# Cricetulus griseus ADP-ribosylation factor (Arf3) [G3I6J4]

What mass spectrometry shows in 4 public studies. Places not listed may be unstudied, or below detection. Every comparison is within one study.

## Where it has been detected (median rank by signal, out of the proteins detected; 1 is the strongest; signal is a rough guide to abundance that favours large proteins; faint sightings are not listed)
CHO-K1 cells [#390 of 4400 (3 studies, 120 to 1500)]
CHO-K1GS cells [#1200 of 4700 (1 study)]

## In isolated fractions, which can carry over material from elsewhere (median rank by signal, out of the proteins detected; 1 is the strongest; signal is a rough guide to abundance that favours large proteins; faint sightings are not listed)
CHO cells, culture medium [#98 of 1400 (1 study)]